**Pro-neuropeptide Y (NPY) in Homo sapiens [P01303]**

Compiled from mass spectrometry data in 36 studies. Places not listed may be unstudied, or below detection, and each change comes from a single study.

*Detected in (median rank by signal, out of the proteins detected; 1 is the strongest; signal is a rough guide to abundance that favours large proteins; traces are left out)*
pheochromocytoma cells [no. 200 of 3600 (1 study)]
cerebrospinal fluid [no. 330 of 910 (8 studies, middle half 240 to 420)]
amygdala [no. 930 of 1700 (1 study)]
pancreatic islets [no. 1800 of 5200 (2 studies, 1700 to 1900)]
temporal lobe [no. 1600 of 3800 (1 study)]
cerebral cortex [no. 2100 of 5500 (2 studies, 1700 to 2500)]
SH-SY5Y cells [no. 2900 of 7000 (7 studies, 1500 to 4500)]
frontal cortex [no. 2200 of 4100 (3 studies, 1700 to 2900)]
right atrium [no. 2500 of 5300 (1 study)]
SK-N-SH cells [no. 2100 of 3300 (1 study)]
SK-N-SH cells (Homo sapiens with Japanese encephalitis virus) [no. 2100 of 3200 (1 study)]
white matter [no. 3300 of 6900 (1 study)]
hippocampus [no. 2900 of 4800 (1 study)]
KCNR cells [no. 5000 of 8700 (1 study)]
pancreatic neuroendocrine neoplasm [no. 4800 of 7000 (1 study)]

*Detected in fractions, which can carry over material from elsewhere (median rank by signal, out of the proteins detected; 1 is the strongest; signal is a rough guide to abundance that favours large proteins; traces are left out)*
caudate nucleus, extracellular vesicles [no. 130 of 840 (1 study)]
prefrontal cortex, extracellular vesicles [no. 160 of 820 (1 study)]
hippocampus, extracellular vesicles [no. 200 of 870 (1 study)]
NB-19 cells, culture medium [no. 200 of 750 (1 study)]
Kelly cells, culture medium [no. 190 of 690 (1 study)]
NBL-S cells, plasma membrane [no. 610 of 4800 (1 study)]
neuroblastoma xenograft, plasma membrane [no. 740 of 4400 (1 study)]
NB-EBC1 cells, plasma membrane [no. 1200 of 5000 (1 study)]

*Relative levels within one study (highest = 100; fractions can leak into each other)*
KOPN-8 cells 100, MHH-CALL-4 cells 40, NALM-16 cells 34, RCH-ACV cells 31, down to Jurkat cells 2

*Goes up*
frontal cortex tissue homogenates from human donors; cerebral amyloid angiopathy vs non-demented controls (Braak 0-3): 1.9× (n=5)
human SH-SY5Y neuroblastoma cells; differentiated vs undifferentiated, wild type: 1.7× (n=3)
human SH-SY5Y neuroblastoma cells; heterozygous USP7 knockout vs wild type, undifferentiated: 6.4× (n=3)
human SH-SY5Y neuroblastoma cells; FT671 vs DMSO, undifferentiated: 54× (n=3)
human SH-SY5Y neuroblastoma cells; retinoic acid then retinoic acid plus TPA in 10% FBS for 6 days vs undifferentiated: 9× (n=3)
human SH-SY5Y neuroblastoma cells; retinoic acid then retinoic acid plus TPA in 3% FBS for 6 days vs undifferentiated: 5× (n=3)

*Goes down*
human VCaP prostate cancer cells after 2 days in hormone-deprived medium; 1 nM R1881 for 14 h vs DMSO: 2.7× (n=3)
human VCaP prostate cancer cells; apalutamide vs vehicle control: 3× (n=2)

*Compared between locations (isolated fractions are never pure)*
Homo sapiens; islets vs exocrine tissue, non-pregnant: 3.6× higher (n=6)